Caenorhabditis elegans clp-7, Calpain catalytic domain-containing protein

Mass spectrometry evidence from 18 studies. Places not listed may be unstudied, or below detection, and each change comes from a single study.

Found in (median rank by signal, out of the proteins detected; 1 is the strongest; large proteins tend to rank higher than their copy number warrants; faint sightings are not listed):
• dauer larva — #1200 of 3100 (1 study)
• embryo — #940 of 1900 (1 study)
• whole animal — #2000 of 5000 (3 studies, 1300 to 2000)
• whole organism — #1800 of 4500 (5 studies, 1600 to 2300)
• larva — #1700 of 3300 (1 study)
• whole body — #2200 of 5100 (4 studies, 1900 to 3200)
• young adult — #2500 of 5200 (2 studies, 1900 to 3100)

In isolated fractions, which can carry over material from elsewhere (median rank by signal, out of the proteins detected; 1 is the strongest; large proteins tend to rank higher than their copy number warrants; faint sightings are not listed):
• whole-animal lysate, soluble fraction — #1200 of 4000 (1 study)

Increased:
• adult day 10 vs adult day 1 [single whole adult Caenorhabditis elegans worms]: 2.3x (n=10)
• adult day 5 vs adult day 1 [single whole adult Caenorhabditis elegans worms]: 2.3x (n=11)

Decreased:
• added Hsp16.2 vs no added chaperone [insoluble fraction of lysate from non-synchronized hsp-17 deletion Caenorhabditis elegans heated at 37 °C]: 2.3x (n=4)